Title: Pseudomonas putida PP_4521 (Aerotaxis receptor)

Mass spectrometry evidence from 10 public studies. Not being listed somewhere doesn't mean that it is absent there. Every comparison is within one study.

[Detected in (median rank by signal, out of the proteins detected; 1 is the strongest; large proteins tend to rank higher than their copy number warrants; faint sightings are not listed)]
* cultured cells  #670 of 2100 (9 studies, middle half 650 to 1200)

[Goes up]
* Pseudomonas putida KT2440 wild-type cells carrying plasmid pTE518 | 1 g/L isoprenol vs glucose | 2.2-fold (n=2)
* Pseudomonas putida KT2440 wild-type cells carrying plasmid pTE518 | 2 g/L isoprenol vs glucose | 1.7-fold (n=2)
* Pseudomonas putida KT2440 engineered strain 2595 | 24 h vs 8 h in deepwell plates | 2.4-fold (n=3)
* Pseudomonas putida KT2440 engineered strain 2595 | 48 h vs 8 h in deepwell plates | 2.1-fold (n=3)
* Pseudomonas putida KT2440 engineered strain 2595 | 24 h vs 8 h in tubes | 2.6-fold (n=3)
* Pseudomonas putida KT2440 CRISPRi strains engineered for isoprenol production | CRISPRi PP_0368+PP_0751+PP_0812+PP_0815 vs control strain | 2.4-fold (n=3)
* Pseudomonas putida KT2440 CRISPRi strains engineered for isoprenol production | CRISPRi PP_0368+PP_0812+PP_0813+PP_0815 vs control strain | 2.3-fold (n=3)
* Pseudomonas putida KT2440 CRISPRi strains engineered for isoprenol production | CRISPRi PP_0812+PP_0813+PP_0814 vs control strain | 2.5-fold (n=3)
* Pseudomonas putida KT2440 CRISPRi strains engineered for isoprenol production | CRISPRi PP_0813+PP_0814+PP_0815 vs control strain | 3.4-fold (n=3)

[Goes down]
* Pseudomonas putida KT2440 CRISPRi strains engineered for isoprenol production | CRISPRi PP_0751+PP_2136 vs control strain | 4.6-fold (n=3)